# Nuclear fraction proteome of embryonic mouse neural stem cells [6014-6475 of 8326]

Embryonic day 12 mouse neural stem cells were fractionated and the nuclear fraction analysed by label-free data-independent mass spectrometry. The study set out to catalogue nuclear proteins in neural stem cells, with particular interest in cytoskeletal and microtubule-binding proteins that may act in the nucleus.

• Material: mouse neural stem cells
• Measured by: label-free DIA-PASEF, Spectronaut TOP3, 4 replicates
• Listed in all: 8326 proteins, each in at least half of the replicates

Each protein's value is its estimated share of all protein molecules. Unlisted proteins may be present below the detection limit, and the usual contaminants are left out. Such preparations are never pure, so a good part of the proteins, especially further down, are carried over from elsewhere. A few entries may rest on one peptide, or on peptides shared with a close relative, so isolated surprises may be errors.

gene	amount (ppm)	found in	usual location
Fhip2b	11	4/4	
Ttc9c	11	4/4	
Ccp110	11	3/4	cytoplasm and cytoskeleton
Ehhadh	11	4/4	peroxisome
Ankfy1	11	4/4	cytoplasm and endosome membrane
Xirp1	11	3/4	cell junction and adherens junction
Rgs3	11	4/4	cytoplasm and cell membrane
Arap3	11	3/4	cytoplasm and cell membrane
Taf1b	11	4/4	nucleus and nucleolus
Firrm	11	4/4	chromosome and centromere
Arhgef15	11	3/4	cell projection and dendrite
Rreb1	11	4/4	nucleus
Wars2	11	4/4	mitochondrion
Znf445	11	4/4	nucleus
Vac14	11	4/4	endosome membrane and microsome membrane
Dnajb4	11	4/4	cytoplasm and cell membrane
Mtss2	11	4/4	cytoplasm and cell projection
Slc25a37	11	2/4	mitochondrion
Phyh	11	3/4	peroxisome
Unk	11	4/4	cytoplasm
Ppp6c	11	4/4	mitochondrion and cytoplasm
Cacna2d2	11	4/4	membrane
Rspry1	11	4/4	secreted
Map2k4	11	4/4	cytoplasm and nucleus
Aplp2	11	4/4	cell membrane and nucleus
H6pd	11	2/4	endoplasmic reticulum
Celsr3	11	4/4	cell membrane
Igf2	11	3/4	secreted
Nbr1	11	4/4	cytoplasm and cytoplasmic vesicle
Trip4	11	4/4	nucleus and cytoplasm
Ttc27	11	4/4	
Sdc2	11	4/4	membrane
Apex2	11	3/4	nucleus and cytoplasm
Tmem115	11	3/4	Golgi
Acvr1b	11	3/4	cell membrane
Dpagt1	11	4/4	endoplasmic reticulum
Rtn4ip1	11	4/4	mitochondrion
Hif1a	11	4/4	cytoplasm and nucleus
Capns1	11	4/4	cytoplasm and cell membrane
Tmem176b	11	4/4	nucleus
Tnfrsf19	11	3/4	cell membrane and secreted
Sema4d	11	4/4	cell membrane
Flt1	11	4/4	cell membrane and endosome
Macir	11	4/4	cytoplasm and cell projection
Smyd3	11	4/4	cytoplasm and nucleus
Ndufaf7	11	4/4	mitochondrion
Gng12	11	4/4	cell membrane
Lyplal1	11	3/4	cytoplasm and cytosol
Atg12	11	3/4	cytoplasm and preautophagosomal structure membrane
Vhl	11	4/4	cytoplasm and cell membrane
Washc3	11	3/4	early endosome
Znrd2	11	4/4	cytoplasm
Tshz1	11	4/4	nucleus
Slc12a9	11	3/4	cell membrane and lysosome
Cpvl	11	4/4	
Minpp1	11	4/4	endoplasmic reticulum and secreted
Echdc1	11	4/4	cytoplasm and cytosol
Ptprd	11	4/4	membrane
Tti2	11	4/4	
Trim36	11	3/4	cytoplasm and cytoplasmic vesicle
Usp36	11	4/4	nucleus and nucleolus
Fars2	11	3/4	mitochondrion
Vwa5a	11	4/4	
Cbfb	11	4/4	nucleus
Maml1	11	4/4	nucleus
Tagln	11	4/4	cytoplasm
Impdh1	11	3/4	cytoplasm and nucleus
Tmem59	11	4/4	late endosome membrane and lysosome
Micu1	11	4/4	mitochondrion
Lrrc75a	11	4/4	
Dcaf1	11	4/4	cytoplasm and nucleus
Prmt7	11	4/4	cytoplasm and cytosol
Ip6k1	11	3/4	cytoplasm and nucleus
Clcn4	11	3/4	early endosome membrane and late endosome membrane
N4bp1	11	3/4	cytoplasm and cytosol
Pus7	11	4/4	nucleus
Syap1	11	4/4	cytoplasm and perinuclear region
Vps33a	11	4/4	cytoplasmic vesicle and late endosome membrane
Clec14a	11	4/4	membrane
Amph	11	3/4	cytoplasmic vesicle and secretory vesicle
Nek7	11	4/4	nucleus and cytoplasm
Fyco1	11	4/4	cytoplasmic vesicle and autophagosome
Naa16	11	4/4	
Fut8	11	4/4	Golgi
Dennd2a	11	4/4	cytoplasm and cytoskeleton
Fam234b	11	4/4	membrane and Golgi
Zc3h3	11	4/4	nucleus
Dock4	11	4/4	cell membrane and cytoplasm
Ubr3	11	4/4	membrane
Mettl26	11	3/4	
Tbc1d24	11	3/4	cell membrane and cytoplasm
Trim71	11	4/4	cytoplasm and p-body
Timm17a	11	4/4	mitochondrion
Arhgap42	11	4/4	
Agfg2	11	4/4	
Heatr3	11	4/4	
Plcl1	11	3/4	cytoplasm
Znf518a	11	4/4	nucleus
Atg4b	11	4/4	cytoplasm and cytosol
Mtfr2	11	3/4	mitochondrion
Wnt5b	11	4/4	secreted and extracellular space
Cfap410	11	4/4	cell projection and cilium
Thap1	11	4/4	nucleus and nucleoplasm
Atp7a	11	4/4	Golgi and cell membrane
Kiaa1328	11	4/4	
Plekhm2	11	3/4	cytoplasm and lysosome
Nudt7	11	4/4	peroxisome
Npdc1	11	3/4	membrane
Homer2	11	4/4	cytoplasm and cell membrane
Ppp6r2	11	3/4	cytoplasm
Bltp3b	11	4/4	cytoplasm and cytosol
Ak1	11	3/4	cytoplasm
Hsf1	11	3/4	nucleus and cytoplasm
Znf12	11	4/4	nucleus
Cux2	11	4/4	nucleus
Stk3	11	4/4	cytoplasm and nucleus
Znf568	11	4/4	nucleus
Poc1b	11	3/4	cytoplasm and cytoskeleton
Fancg	11	4/4	nucleus
Pex13	11	4/4	peroxisome
Abhd17b	11	4/4	cell membrane and recycling endosome membrane
Mmadhc	11	3/4	cytoplasm and mitochondrion
Pomt2	11	3/4	endoplasmic reticulum
Cdh13	11	4/4	cell membrane and cytoplasm
Top3a	11	4/4	mitochondrion
Zfp90	11	4/4	nucleus
Npr2	11	3/4	cell membrane
Sipa1l1	11	4/4	cytoplasm and cytoskeleton
Flrt2	11	4/4	cell membrane and endoplasmic reticulum
Zdhhc6	11	3/4	endoplasmic reticulum
Midn	11	4/4	nucleus and cytoplasm
Tgfb2	11	4/4	secreted and extracellular space
Tiam1	11	4/4	cell junction and cell membrane
Bltp1	11	4/4	cell membrane and endoplasmic reticulum
Mrm2	11	4/4	mitochondrion
Lxn	11	3/4	cytoplasm
Tnrc6b	11	4/4	cytoplasm and p-body
Skida1	11	4/4	
Snupn	11	4/4	nucleus and cytoplasm
Znf704	11	4/4	nucleus
Mfge8	11	4/4	membrane and secreted
Ext1	11	4/4	Golgi and endoplasmic reticulum
Card11	11	2/4	cytoplasm and membrane raft
Otub2	11	4/4	
Pot1	11	4/4	nucleus and chromosome
Mcm9	11	4/4	nucleus and chromosome
Cdkn1c	11	4/4	nucleus
Tbcc	11	4/4	cytoplasm
Bfar	11	4/4	endoplasmic reticulum
Mcm10	11	4/4	nucleus
Zfp1	11	4/4	nucleus
Antkmt	11	3/4	mitochondrion
Mfap3	11	3/4	cell membrane
Akirin2	11	4/4	nucleus and cytoplasm
Hapln1	11	4/4	secreted and extracellular space
Lrrc49	11	4/4	cytoplasm and cytoskeleton
Ube2v2	11	4/4	
Extl3	11	4/4	endoplasmic reticulum and Golgi
Ralgapa2	11	4/4	cytoplasm
Enox1	11	4/4	cell membrane and secreted
Xylt1	11	4/4	Golgi
Syngr2	11	4/4	cytoplasmic vesicle membrane and cytoplasmic vesicle
Pkp1	11	4/4	nucleus and cytoplasm
Ppp1r2	11	4/4	
Dnm1	11	4/4	cell membrane and membrane
Mttp	11	4/4	endoplasmic reticulum and Golgi
Nae1	11	4/4	cell membrane
Suox	11	3/4	mitochondrion
Samd4b	11	4/4	cytoplasm and nucleus
Cant1	11	3/4	endoplasmic reticulum and Golgi
Rab3b	11	4/4	cell membrane and Golgi
Map9	11	4/4	cytoplasm and cytoskeleton
Lmo4	11	4/4	
Npc1	11	3/4	late endosome membrane and lysosome
Rnf31	11	3/4	cytoplasm
Zfp64	11	4/4	nucleus
Gtpbp2	11	4/4	
Amacr	11	3/4	peroxisome and mitochondrion
Abhd4	11	3/4	
Ccdc8	11	4/4	cytoplasm and cytoskeleton
Aven	11	4/4	endomembrane system
Podxl2	11	4/4	membrane
Ubiad1	11	3/4	endoplasmic reticulum and Golgi
Mapk12	11	3/4	cytoplasm and nucleus
Six4	11	4/4	nucleus and cytoplasm
Rps6ka3	11	4/4	nucleus and cytoplasm
Mob3a	11	4/4	
Prdm11	11	4/4	nucleus and cytoplasm
Plekhj1	11	4/4	
Neil3	11	4/4	nucleus and chromosome
Mief1	11	4/4	mitochondrion
Asb3	11	4/4	cytoplasm
Mcf2l	11	4/4	cytoplasm and cell membrane
Tchp	11	4/4	cytoplasm and cytoskeleton
Zic1	11	4/4	nucleus and cytoplasm
Foxj2	11	4/4	nucleus
Dusp12	11	3/4	nucleus and cytoplasm
Ndufaf6	11	4/4	mitochondrion
Hspbap1	11	4/4	cytoplasm
Prepl	11	4/4	cytoplasm and cytosol
Ciapin1	11	4/4	cytoplasm and nucleus
Atpaf1	10	4/4	mitochondrion
Kmt2e	10	4/4	chromosome and cytoplasm
Zfp27	10	3/4	nucleus
Csrp1	10	4/4	nucleus
Ubap1	10	4/4	cytoplasm and cytosol
Hs1bp3	10	4/4	
Dbi	10	4/4	endoplasmic reticulum and Golgi
Ncoa2	10	4/4	nucleus
Mms19	10	4/4	nucleus and cytoplasm
Asxl2	10	4/4	nucleus
Dpy19l3	10	3/4	endoplasmic reticulum
Heg1	10	4/4	cell membrane and cell junction
Foxo3	10	4/4	cytoplasm and cytosol
Adk	10	4/4	nucleus and cytoplasm
Traf3	10	4/4	cytoplasm and endosome
Ippk	10	3/4	cytoplasm and nucleus
Trmt10c	10	4/4	mitochondrion
Wrap73	10	4/4	cytoplasm and cytoskeleton
Mon2	10	4/4	early endosome membrane
Zmat3	10	4/4	nucleus and nucleolus
Micall2	10	4/4	cell membrane and cell junction
Slc35a1	10	4/4	Golgi
Rufy1	10	3/4	early endosome membrane
Aco1	10	4/4	cytoplasm and cytosol
Tmem39b	10	4/4	endoplasmic reticulum
Zer1	10	4/4	
Iqcb1	10	4/4	cytoplasm and cytoskeleton
Usp25	10	3/4	cytoplasm and nucleus
Fbrs	10	3/4	
Gabarapl1	10	3/4	cytoplasmic vesicle and autophagosome
Pde1b	10	4/4	cytoplasm and cytosol
Ctsl	10	4/4	lysosome and apical cell membrane
Raet1d	10	3/4	cell membrane
Arf1	10	4/4	Golgi and synapse
Coq7	10	3/4	mitochondrion
Zswim5	10	4/4	
Nol4	10	4/4	nucleus and nucleolus
Inpp5k	10	3/4	endoplasmic reticulum and cytoplasm
Trmt1	10	3/4	mitochondrion and nucleus
Lamtor5	10	3/4	lysosome and cytoplasm
Stat1	10	4/4	cytoplasm and nucleus
Agpat5	10	4/4	endoplasmic reticulum and nucleus
Rnf145	10	4/4	endoplasmic reticulum
Pdgfrb	10	4/4	cell membrane and cytoplasmic vesicle
Kmt5a	10	4/4	nucleus and chromosome
Gmpr2	10	4/4	
Brca2	10	4/4	nucleus and cytoplasm
Slc25a23	10	3/4	mitochondrion
Kifap3	10	4/4	
Actr3b	10	4/4	cytoplasm and cytoskeleton
Slitrk2	10	3/4	membrane and cell membrane
Fgfr1op2	10	3/4	cytoplasm
Mcoln2	10	3/4	cell membrane and lysosome
Rpia	10	4/4	
Becn1	10	4/4	cytoplasm and Golgi
Sox12	10	3/4	nucleus
Tmem9b	10	3/4	lysosome and early endosome membrane
Plch1	10	4/4	cytoplasm and membrane
Q8K2W9	10	4/4	secreted
Fras1	10	4/4	cell membrane
Mapk14	10	4/4	cytoplasm and nucleus
Slc25a18	10	2/4	mitochondrion
Zxdc	10	4/4	nucleus
Sfxn5	10	4/4	mitochondrion
Tarbp2	10	4/4	cytoplasm and perinuclear region
Hras	10	4/4	cell membrane and Golgi
Gna14	10	2/4	
Nphp4	10	4/4	cytoplasm and cytoskeleton
Zswim1	10	4/4	
Mmp17	10	4/4	cell membrane and secreted
Maea	10	4/4	cytoplasm and nucleus
Ngrn	10	3/4	nucleus and secreted
Sipa1l3	10	4/4	apical cell membrane
Irak1bp1	10	4/4	cytoplasm and nucleus
Uevld	10	4/4	
Tpd52	10	4/4	
Cmtm6	10	4/4	cell membrane and early endosome membrane
Dnal4	10	4/4	cytoplasm and cytoskeleton
Trappc14	10	4/4	cytoplasm and cytoskeleton
Rabgef1	10	4/4	cytoplasm and early endosome
B4galnt4	10	3/4	Golgi
Neurl4	10	4/4	cytoplasm and cytoskeleton
Trappc11	10	4/4	Golgi
Kif3c	10	4/4	cytoplasm and cytoskeleton
Postn	10	3/4	Golgi and secreted
Rimoc1	10	4/4	cytoplasm and cytosol
Gab1	10	4/4	
Mafk	10	4/4	nucleus
Psme4	10	4/4	cytoplasm and cytosol
Dock10	10	2/4	nucleus and cytoplasm
Lzts1	10	4/4	cytoplasm and cell membrane
Stxbp6	10	3/4	cytoplasm and membrane
Dnmt3b	10	4/4	nucleus
Lrrc20	10	3/4	
Pdk2	10	4/4	mitochondrion
Mex3c	10	4/4	nucleus and cytoplasm
Klf7	10	4/4	nucleus
Abcc1	10	4/4	cell membrane and basolateral cell membrane
Pex26	10	4/4	peroxisome
Ppp1r16a	10	3/4	cell membrane
Klhl22	10	4/4	cytoplasm and cytosol
Spdl1	10	4/4	cytoplasm and cytoskeleton
Tfdp2	10	4/4	nucleus
Sh3bp2	10	3/4	
Pms2	10	4/4	nucleus
Col5a1	10	4/4	secreted and extracellular space
Pde9a	9.9	4/4	cell projection and ruffle membrane
Adgrv1	9.9	3/4	cell membrane and cell projection
Ccdc127	9.9	4/4	
Ercc5	9.9	4/4	nucleus and chromosome
Prpf39	9.9	3/4	nucleus
Ttc7b	9.9	4/4	cytoplasm and cytosol
Ttf1	9.9	4/4	nucleus and nucleolus
Sh3bgrl	9.9	4/4	cytoplasm and cytosol
Vps54	9.9	4/4	Golgi and membrane
Carmil3	9.9	4/4	cytoplasm and cell membrane
Znf664	9.9	4/4	nucleus
Zfp809	9.9	4/4	nucleus
Myo1d	9.9	3/4	cytoplasm and perikaryon
Mapk7	9.9	4/4	cytoplasm and nucleus
C9orf72	9.9	3/4	nucleus and cytoplasm
Hipk1	9.9	4/4	nucleus and cytoplasm
Cryz	9.9	4/4	cytoplasm
Wdr59	9.9	4/4	lysosome
Znf235	9.9	3/4	nucleus
Atn1	9.9	4/4	cytoplasm and perinuclear region
Retreg2	9.9	3/4	endoplasmic reticulum
Vps18	9.9	4/4	late endosome membrane and lysosome
Nudcd2	9.9	4/4	chromosome and centromere
Slc33a1	9.9	4/4	endoplasmic reticulum
Pde5a	9.9	3/4	
Pafah2	9.9	3/4	cytoplasm and membrane
Antxr1	9.8	4/4	cell membrane and cell projection
Ehd3	9.8	4/4	recycling endosome membrane and cell membrane
Resf1	9.8	4/4	nucleus
Wdtc1	9.8	4/4	
Tppp	9.8	3/4	Golgi and cytoplasm
Rnf114	9.8	4/4	cytoplasm and nucleus
Ngly1	9.8	4/4	cytoplasm
Cavin1	9.8	4/4	membrane and caveola
Pfkfb2	9.8	4/4	
Cdk14	9.8	3/4	cell membrane and cytoplasm
Rabep1	9.8	4/4	cytoplasm and early endosome
Armcx1	9.8	4/4	mitochondrion
Ube2e3	9.8	4/4	nucleus and cytoplasm
C2cd2l	9.8	4/4	endoplasmic reticulum and cell membrane
Arl5b	9.8	3/4	
Raver2	9.8	4/4	nucleus and cytoplasm
Znf746	9.8	4/4	cytoplasm and nucleus
Klhl12	9.8	4/4	cytoplasmic vesicle and copii-coated vesicle
Btbd17	9.8	4/4	secreted
Arhgap44	9.8	3/4	cell projection and dendritic spine
Mto1	9.8	3/4	mitochondrion
Cdr2l	9.8	4/4	
Eif2ak2	9.8	4/4	cytoplasm and nucleus
Fbxo21	9.8	4/4	
Atp2b2	9.8	4/4	cell membrane and apical cell membrane
Nmd3	9.8	4/4	cytoplasm and nucleus
Pgm1	9.8	4/4	cytoplasm
Col6A3_WT	9.8	4/4	
Fam117b	9.8	4/4	
Chek2	9.8	4/4	nucleus and pml body
Scmh1	9.7	4/4	nucleus
Arhgef17	9.7	4/4	
Serpinf1	9.7	3/4	secreted and melanosome
Ttyh2	9.7	3/4	cell membrane
Lsm1	9.7	4/4	cytoplasm and p-body
Zbtb48	9.7	4/4	nucleus and chromosome
Alkbh6	9.7	3/4	cytoplasm and nucleus
Slc35f6	9.7	3/4	mitochondrion and lysosome
Pan3	9.7	3/4	cytoplasm and p-body
Txn2	9.7	4/4	mitochondrion
Dnajc21	9.7	4/4	cytoplasm and nucleus
Arhgdib	9.7	3/4	cytoplasm and cytosol
Rmnd1	9.7	4/4	mitochondrion
Slc8a2	9.7	4/4	cell membrane and basolateral cell membrane
Rpusd2	9.7	4/4	
Glul	9.7	4/4	cytoplasm and cytosol
Snx24	9.7	4/4	cytoplasmic vesicle membrane
Ireb2	9.7	4/4	cytoplasm
Fancb	9.7	4/4	nucleus
Zmiz1	9.7	4/4	nucleus and nucleoplasm
Sigmar1	9.7	4/4	nucleus and cytoplasmic vesicle
Igfbp7	9.7	4/4	secreted
Hmcn1	9.7	4/4	secreted and extracellular space
Grpel2	9.7	4/4	mitochondrion
Mrpl33	9.7	4/4	mitochondrion
Rab4b	9.7	4/4	cell membrane and early endosome membrane
Gss	9.7	4/4	
Myo9a	9.7	3/4	membrane and cytoplasm
Lrp6	9.7	4/4	cell membrane and endoplasmic reticulum
Mrtfa	9.7	4/4	cytoplasm and nucleus
Them6	9.7	3/4	secreted
H2-D1	9.6	3/4	membrane
Pkd2	9.6	4/4	cell projection and cilium membrane
Q8K207	9.6	4/4	
Cenatac	9.6	4/4	
Ikbkb	9.6	4/4	cytoplasm and nucleus
Pura	9.6	4/4	nucleus
Cobll1	9.6	4/4	
Ndel1	9.6	4/4	cytoplasm and cytoskeleton
Znf569	9.6	4/4	nucleus
Dvl1	9.6	4/4	cell membrane and cytoplasm
Lpp	9.6	4/4	nucleus and cytoplasm
Mov10	9.6	4/4	cytoplasm and p-body
Uck2	9.6	4/4	
Ccdc50	9.6	4/4	cytoplasm
Rnf41	9.6	4/4	
Pask	9.6	4/4	cytoplasm and nucleus
Tram1l1	9.6	3/4	endoplasmic reticulum
Tmtc4	9.6	3/4	membrane and endoplasmic reticulum
Snapc4	9.6	4/4	nucleus
Lipa	9.5	3/4	lysosome
Draxin	9.5	4/4	secreted
Pfkp	9.5	4/4	cytoplasm
Pkmyt1	9.5	3/4	endoplasmic reticulum and Golgi
Tbpl1	9.5	4/4	cytoplasm and nucleus
Esco1	9.5	4/4	nucleus and chromosome
Tonsl	9.5	4/4	nucleus and chromosome
Ecd	9.5	4/4	cytoplasm and nucleus
Impa2	9.5	3/4	cytoplasm
Osbpl2	9.5	3/4	cytoplasm and cytosol
Fn3krp	9.5	4/4	
Gdap1l1	9.5	4/4	
Farp2	9.5	4/4	
Itga2b	9.5	3/4	membrane
Snapc1	9.5	4/4	nucleus
Washc2	9.5	4/4	early endosome membrane and cell membrane
Ube2g1	9.5	4/4	
Skil	9.5	4/4	
Adgre5	9.5	3/4	cell membrane and secreted
Taf1a	9.5	4/4	nucleus and nucleolus
Tyw3	9.5	4/4	
Slc5a3	9.5	4/4	apical cell membrane and basolateral cell membrane
Scap	9.5	4/4	endoplasmic reticulum and Golgi
Rab28	9.5	3/4	cell membrane and cytoplasm
Nopchap1	9.5	3/4	nucleus
Traf2	9.5	4/4	cytoplasm
Rfx5	9.5	4/4	nucleus
Mme	9.5	4/4	cell membrane
Rad54l2	9.4	4/4	nucleus
Mapkbp1	9.4	3/4	cytoplasm and nucleus
Samd8	9.4	4/4	endoplasmic reticulum
Xpo6	9.4	4/4	nucleus and cytoplasm
Akt2	9.4	4/4	cytoplasm and nucleus
Smyd4	9.4	4/4	nucleus and cytoplasm
Zfand6	9.4	4/4	cytoplasm
Cyth3	9.4	4/4	cytoplasm and cytosol
Armc9	9.4	4/4	cytoplasm and cytoskeleton
Ube2t	9.4	4/4	nucleus
Tpgs2	9.4	4/4	cytoplasm and cytoskeleton
Nherf2	9.4	4/4	endomembrane system and nucleus
Cth	9.4	4/4	cytoplasm
Brat1	9.4	3/4	nucleus and cytoplasm
Cog7	9.4	4/4	Golgi
Cd82	9.4	3/4	cell membrane and cytoplasmic vesicle
Dmac2l	9.4	3/4	mitochondrion
Ndufaf4	9.4	4/4	mitochondrion and membrane
Mtmr4	9.4	4/4	early endosome membrane and recycling endosome membrane
Mvb12b	9.4	4/4	endosome and late endosome membrane
Acap2	9.4	4/4	endosome membrane and cell membrane